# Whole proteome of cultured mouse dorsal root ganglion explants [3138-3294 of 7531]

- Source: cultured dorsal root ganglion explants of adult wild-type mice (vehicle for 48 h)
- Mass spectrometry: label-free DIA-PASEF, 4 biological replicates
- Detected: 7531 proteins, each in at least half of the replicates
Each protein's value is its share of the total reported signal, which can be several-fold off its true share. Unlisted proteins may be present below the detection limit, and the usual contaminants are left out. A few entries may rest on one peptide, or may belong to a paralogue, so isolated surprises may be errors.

{"Rank": 3138, "Gene name": "Ntmt1", "Share (ppm)": 45, "Seen in": "4/4"}
{"Rank": 3139, "Gene name": "Trim56", "Share (ppm)": 45, "Seen in": "4/4"}
{"Rank": 3140, "Gene name": "Fads2", "Share (ppm)": 45, "Seen in": "4/4"}
{"Rank": 3141, "Gene name": "Wdr37", "Share (ppm)": 45, "Seen in": "4/4"}
{"Rank": 3142, "Gene name": "Parp1", "Share (ppm)": 45, "Seen in": "4/4"}
{"Rank": 3143, "Gene name": "Slain2", "Share (ppm)": 45, "Seen in": "4/4"}
{"Rank": 3144, "Gene name": "Atpaf1", "Share (ppm)": 45, "Seen in": "4/4"}
{"Rank": 3145, "Gene name": "Aoc3", "Share (ppm)": 45, "Seen in": "4/4"}
{"Rank": 3146, "Gene name": "Rad21", "Share (ppm)": 45, "Seen in": "4/4"}
{"Rank": 3147, "Gene name": "Syne3", "Share (ppm)": 45, "Seen in": "4/4"}
{"Rank": 3148, "Gene name": "Apba1", "Share (ppm)": 45, "Seen in": "4/4"}
{"Rank": 3149, "Gene name": "Elmo1", "Share (ppm)": 44, "Seen in": "4/4"}
{"Rank": 3150, "Gene name": "Prkag2", "Share (ppm)": 44, "Seen in": "4/4"}
{"Rank": 3151, "Gene name": "Abhd4", "Share (ppm)": 44, "Seen in": "4/4"}
{"Rank": 3152, "Gene name": "Kcnd1", "Share (ppm)": 44, "Seen in": "4/4"}
{"Rank": 3153, "Gene name": "Rfk", "Share (ppm)": 44, "Seen in": "4/4"}
{"Rank": 3154, "Gene name": "Raver1", "Share (ppm)": 44, "Seen in": "4/4"}
{"Rank": 3155, "Gene name": "Sumo3", "Share (ppm)": 44, "Seen in": "4/4"}
{"Rank": 3156, "Gene name": "Ppil1", "Share (ppm)": 44, "Seen in": "4/4"}
{"Rank": 3157, "Gene name": "Pcbd1", "Share (ppm)": 44, "Seen in": "4/4"}
{"Rank": 3158, "Gene name": "Lpin1", "Share (ppm)": 44, "Seen in": "4/4"}
{"Rank": 3159, "Gene name": "Golga7", "Share (ppm)": 44, "Seen in": "4/4"}
{"Rank": 3160, "Gene name": "Tmem106b", "Share (ppm)": 44, "Seen in": "4/4"}
{"Rank": 3161, "Gene name": "Gnpda1", "Share (ppm)": 44, "Seen in": "4/4"}
{"Rank": 3162, "Gene name": "Rabgap1", "Share (ppm)": 44, "Seen in": "4/4"}
{"Rank": 3163, "Gene name": "Clpx", "Share (ppm)": 44, "Seen in": "4/4"}
{"Rank": 3164, "Gene name": "Lpp", "Share (ppm)": 44, "Seen in": "4/4"}
{"Rank": 3165, "Gene name": "Mrps12", "Share (ppm)": 44, "Seen in": "4/4"}
{"Rank": 3166, "Gene name": "Prpf6", "Share (ppm)": 44, "Seen in": "4/4"}
{"Rank": 3167, "Gene name": "Ppig", "Share (ppm)": 44, "Seen in": "4/4"}
{"Rank": 3168, "Gene name": "Abracl", "Share (ppm)": 44, "Seen in": "4/4"}
{"Rank": 3169, "Gene name": "Matn2", "Share (ppm)": 44, "Seen in": "4/4"}
{"Rank": 3170, "Gene name": "Tmem259", "Share (ppm)": 44, "Seen in": "4/4"}
{"Rank": 3171, "Gene name": "Exoc2", "Share (ppm)": 44, "Seen in": "4/4"}
{"Rank": 3172, "Gene name": "Luzp1", "Share (ppm)": 44, "Seen in": "4/4"}
{"Rank": 3173, "Gene name": "Sos1", "Share (ppm)": 44, "Seen in": "4/4"}
{"Rank": 3174, "Gene name": "Lzic", "Share (ppm)": 44, "Seen in": "4/4"}
{"Rank": 3175, "Gene name": "Armc6", "Share (ppm)": 44, "Seen in": "4/4"}
{"Rank": 3176, "Gene name": "Ranbp3", "Share (ppm)": 44, "Seen in": "4/4"}
{"Rank": 3177, "Gene name": "Utp4", "Share (ppm)": 44, "Seen in": "4/4"}
{"Rank": 3178, "Gene name": "Vamp3", "Share (ppm)": 44, "Seen in": "4/4"}
{"Rank": 3179, "Gene name": "Neu1", "Share (ppm)": 44, "Seen in": "4/4"}
{"Rank": 3180, "Gene name": "Nrxn1", "Share (ppm)": 44, "Seen in": "4/4"}
{"Rank": 3181, "Gene name": "Borcs6", "Share (ppm)": 44, "Seen in": "4/4"}
{"Rank": 3182, "Gene name": "Unc119b", "Share (ppm)": 44, "Seen in": "4/4"}
{"Rank": 3183, "Gene name": "Calb2", "Share (ppm)": 44, "Seen in": "4/4"}
{"Rank": 3184, "Gene name": "Jcad", "Share (ppm)": 44, "Seen in": "4/4"}
{"Rank": 3185, "Gene name": "Poldip3", "Share (ppm)": 44, "Seen in": "4/4"}
{"Rank": 3186, "Gene name": "Commd10", "Share (ppm)": 44, "Seen in": "4/4"}
{"Rank": 3187, "Gene name": "Nat8l", "Share (ppm)": 44, "Seen in": "4/4"}
{"Rank": 3188, "Gene name": "Kcnb1", "Share (ppm)": 44, "Seen in": "4/4"}
{"Rank": 3189, "Gene name": "Fam177a1", "Share (ppm)": 44, "Seen in": "4/4"}
{"Rank": 3190, "Gene name": "Plxna4", "Share (ppm)": 44, "Seen in": "4/4"}
{"Rank": 3191, "Gene name": "Cd2ap", "Share (ppm)": 44, "Seen in": "4/4"}
{"Rank": 3192, "Gene name": "Prkaca", "Share (ppm)": 44, "Seen in": "4/4"}
{"Rank": 3193, "Gene name": "Ppp6r3", "Share (ppm)": 44, "Seen in": "4/4"}
{"Rank": 3194, "Gene name": "Dnajc16", "Share (ppm)": 44, "Seen in": "4/4"}
{"Rank": 3195, "Gene name": "Pfkfb1", "Share (ppm)": 44, "Seen in": "4/4"}
{"Rank": 3196, "Gene name": "Map7", "Share (ppm)": 44, "Seen in": "4/4"}
{"Rank": 3197, "Gene name": "Cd93", "Share (ppm)": 44, "Seen in": "4/4"}
{"Rank": 3198, "Gene name": "Sdhd", "Share (ppm)": 43, "Seen in": "4/4"}
{"Rank": 3199, "Gene name": "Dock10", "Share (ppm)": 43, "Seen in": "4/4"}
{"Rank": 3200, "Gene name": "Ptpn1", "Share (ppm)": 43, "Seen in": "4/4"}
{"Rank": 3201, "Gene name": "Tmem126a", "Share (ppm)": 43, "Seen in": "4/4"}
{"Rank": 3202, "Gene name": "Rit2", "Share (ppm)": 43, "Seen in": "4/4"}
{"Rank": 3203, "Gene name": "Enpp4", "Share (ppm)": 43, "Seen in": "4/4"}
{"Rank": 3204, "Gene name": "Usp10", "Share (ppm)": 43, "Seen in": "4/4"}
{"Rank": 3205, "Gene name": "Ciapin1", "Share (ppm)": 43, "Seen in": "4/4"}
{"Rank": 3206, "Gene name": "Dym", "Share (ppm)": 43, "Seen in": "4/4"}
{"Rank": 3207, "Gene name": "Ythdf1", "Share (ppm)": 43, "Seen in": "4/4"}
{"Rank": 3208, "Gene name": "Ube2j1", "Share (ppm)": 43, "Seen in": "4/4"}
{"Rank": 3209, "Gene name": "Gapvd1", "Share (ppm)": 43, "Seen in": "4/4"}
{"Rank": 3210, "Gene name": "Creb1", "Share (ppm)": 43, "Seen in": "4/4"}
{"Rank": 3211, "Gene name": "Amfr", "Share (ppm)": 43, "Seen in": "4/4"}
{"Rank": 3212, "Gene name": "Sarm1", "Share (ppm)": 43, "Seen in": "4/4"}
{"Rank": 3213, "Gene name": "Ddx42", "Share (ppm)": 43, "Seen in": "4/4"}
{"Rank": 3214, "Gene name": "Rnf170", "Share (ppm)": 43, "Seen in": "4/4"}
{"Rank": 3215, "Gene name": "Ube3c", "Share (ppm)": 43, "Seen in": "4/4"}
{"Rank": 3216, "Gene name": "Wbp11", "Share (ppm)": 43, "Seen in": "4/4"}
{"Rank": 3217, "Gene name": "Stau1", "Share (ppm)": 43, "Seen in": "4/4"}
{"Rank": 3218, "Gene name": "Ppp1r9b", "Share (ppm)": 43, "Seen in": "4/4"}
{"Rank": 3219, "Gene name": "Supt5h", "Share (ppm)": 43, "Seen in": "4/4"}
{"Rank": 3220, "Gene name": "Prpf40a", "Share (ppm)": 43, "Seen in": "4/4"}
{"Rank": 3221, "Gene name": "Scrn3", "Share (ppm)": 43, "Seen in": "4/4"}
{"Rank": 3222, "Gene name": "Ciao1", "Share (ppm)": 43, "Seen in": "4/4"}
{"Rank": 3223, "Gene name": "Prpsap1", "Share (ppm)": 43, "Seen in": "4/4"}
{"Rank": 3224, "Gene name": "Grsf1", "Share (ppm)": 43, "Seen in": "4/4"}
{"Rank": 3225, "Gene name": "Araf", "Share (ppm)": 43, "Seen in": "4/4"}
{"Rank": 3226, "Gene name": "Gca", "Share (ppm)": 43, "Seen in": "4/4"}
{"Rank": 3227, "Gene name": "Cfap36", "Share (ppm)": 43, "Seen in": "4/4"}
{"Rank": 3228, "Gene name": "Ndufaf7", "Share (ppm)": 43, "Seen in": "4/4"}
{"Rank": 3229, "Gene name": "Porcn", "Share (ppm)": 43, "Seen in": "4/4"}
{"Rank": 3230, "Gene name": "Bnip1", "Share (ppm)": 43, "Seen in": "4/4"}
{"Rank": 3231, "Gene name": "Drg1", "Share (ppm)": 43, "Seen in": "4/4"}
{"Rank": 3232, "Gene name": "Islr", "Share (ppm)": 43, "Seen in": "4/4"}
{"Rank": 3233, "Gene name": "Cmtm6", "Share (ppm)": 43, "Seen in": "4/4"}
{"Rank": 3234, "Gene name": "Dnajc2", "Share (ppm)": 43, "Seen in": "4/4"}
{"Rank": 3235, "Gene name": "Adipoq", "Share (ppm)": 43, "Seen in": "4/4"}
{"Rank": 3236, "Gene name": "Jpt1", "Share (ppm)": 43, "Seen in": "4/4"}
{"Rank": 3237, "Gene name": "Arhgef7", "Share (ppm)": 43, "Seen in": "4/4"}
{"Rank": 3238, "Gene name": "Cog6", "Share (ppm)": 43, "Seen in": "4/4"}
{"Rank": 3239, "Gene name": "Dnajb2", "Share (ppm)": 43, "Seen in": "4/4"}
{"Rank": 3240, "Gene name": "Ube2r2", "Share (ppm)": 43, "Seen in": "4/4"}
{"Rank": 3241, "Gene name": "Ctnnbl1", "Share (ppm)": 43, "Seen in": "4/4"}
{"Rank": 3242, "Gene name": "Rogdi", "Share (ppm)": 43, "Seen in": "4/4"}
{"Rank": 3243, "Gene name": "Smdt1", "Share (ppm)": 43, "Seen in": "4/4"}
{"Rank": 3244, "Gene name": "Aktip", "Share (ppm)": 43, "Seen in": "4/4"}
{"Rank": 3245, "Gene name": "Erc1", "Share (ppm)": 43, "Seen in": "4/4"}
{"Rank": 3246, "Gene name": "Nt5c2", "Share (ppm)": 43, "Seen in": "4/4"}
{"Rank": 3247, "Gene name": "Pdcl3", "Share (ppm)": 42, "Seen in": "4/4"}
{"Rank": 3248, "Gene name": "Tmem214", "Share (ppm)": 42, "Seen in": "4/4"}
{"Rank": 3249, "Gene name": "Cct6b", "Share (ppm)": 42, "Seen in": "2/4"}
{"Rank": 3250, "Gene name": "Efl1", "Share (ppm)": 42, "Seen in": "4/4"}
{"Rank": 3251, "Gene name": "Ttc26", "Share (ppm)": 42, "Seen in": "4/4"}
{"Rank": 3252, "Gene name": "Dop1b", "Share (ppm)": 42, "Seen in": "4/4"}
{"Rank": 3253, "Gene name": "Elp3", "Share (ppm)": 42, "Seen in": "4/4"}
{"Rank": 3254, "Gene name": "Cplx1", "Share (ppm)": 42, "Seen in": "4/4"}
{"Rank": 3255, "Gene name": "Acrbp", "Share (ppm)": 42, "Seen in": "4/4"}
{"Rank": 3256, "Gene name": "Vps4a", "Share (ppm)": 42, "Seen in": "4/4"}
{"Rank": 3257, "Gene name": "Ppfia2", "Share (ppm)": 42, "Seen in": "4/4"}
{"Rank": 3258, "Gene name": "Xrcc5", "Share (ppm)": 42, "Seen in": "4/4"}
{"Rank": 3259, "Gene name": "Obscn", "Share (ppm)": 42, "Seen in": "4/4"}
{"Rank": 3260, "Gene name": "Mrps10", "Share (ppm)": 42, "Seen in": "4/4"}
{"Rank": 3261, "Gene name": "Sec14l2", "Share (ppm)": 42, "Seen in": "4/4"}
{"Rank": 3262, "Gene name": "Bckdhb", "Share (ppm)": 42, "Seen in": "4/4"}
{"Rank": 3263, "Gene name": "Hint3", "Share (ppm)": 42, "Seen in": "4/4"}
{"Rank": 3264, "Gene name": "Scfd2", "Share (ppm)": 42, "Seen in": "4/4"}
{"Rank": 3265, "Gene name": "Acyp1", "Share (ppm)": 42, "Seen in": "4/4"}
{"Rank": 3266, "Gene name": "Mrps2", "Share (ppm)": 42, "Seen in": "4/4"}
{"Rank": 3267, "Gene name": "Csad", "Share (ppm)": 42, "Seen in": "4/4"}
{"Rank": 3268, "Gene name": "Gla", "Share (ppm)": 42, "Seen in": "4/4"}
{"Rank": 3269, "Gene name": "Cfb", "Share (ppm)": 42, "Seen in": "4/4"}
{"Rank": 3270, "Gene name": "Lancl2", "Share (ppm)": 42, "Seen in": "4/4"}
{"Rank": 3271, "Gene name": "Snx10", "Share (ppm)": 42, "Seen in": "4/4"}
{"Rank": 3272, "Gene name": "Fyn", "Share (ppm)": 42, "Seen in": "4/4"}
{"Rank": 3273, "Gene name": "Setdb1", "Share (ppm)": 42, "Seen in": "3/4"}
{"Rank": 3274, "Gene name": "Ablim1", "Share (ppm)": 42, "Seen in": "4/4"}
{"Rank": 3275, "Gene name": "Cops7b", "Share (ppm)": 42, "Seen in": "4/4"}
{"Rank": 3276, "Gene name": "Rab3gap1", "Share (ppm)": 42, "Seen in": "4/4"}
{"Rank": 3277, "Gene name": "Hdhd3", "Share (ppm)": 42, "Seen in": "4/4"}
{"Rank": 3278, "Gene name": "Lifr", "Share (ppm)": 42, "Seen in": "4/4"}
{"Rank": 3279, "Gene name": "Mark2", "Share (ppm)": 42, "Seen in": "4/4"}
{"Rank": 3280, "Gene name": "Hebp2", "Share (ppm)": 42, "Seen in": "4/4"}
{"Rank": 3281, "Gene name": "Nrm", "Share (ppm)": 42, "Seen in": "4/4"}
{"Rank": 3282, "Gene name": "Ppm1l", "Share (ppm)": 42, "Seen in": "4/4"}
{"Rank": 3283, "Gene name": "Abca3", "Share (ppm)": 42, "Seen in": "4/4"}
{"Rank": 3284, "Gene name": "Mrps21", "Share (ppm)": 42, "Seen in": "4/4"}
{"Rank": 3285, "Gene name": "Tm4sf1", "Share (ppm)": 42, "Seen in": "4/4"}
{"Rank": 3286, "Gene name": "Cyp4b1", "Share (ppm)": 42, "Seen in": "4/4"}
{"Rank": 3287, "Gene name": "P4ha2", "Share (ppm)": 42, "Seen in": "4/4"}
{"Rank": 3288, "Gene name": "Stra6", "Share (ppm)": 42, "Seen in": "4/4"}
{"Rank": 3289, "Gene name": "Amdhd2", "Share (ppm)": 42, "Seen in": "4/4"}
{"Rank": 3290, "Gene name": "Rbmxl1", "Share (ppm)": 42, "Seen in": "4/4"}
{"Rank": 3291, "Gene name": "Pcm1", "Share (ppm)": 42, "Seen in": "4/4"}
{"Rank": 3292, "Gene name": "Septin10", "Share (ppm)": 42, "Seen in": "4/4"}
{"Rank": 3293, "Gene name": "Upp1", "Share (ppm)": 41, "Seen in": "4/4"}
{"Rank": 3294, "Gene name": "Cdc42ep1", "Share (ppm)": 41, "Seen in": "4/4"}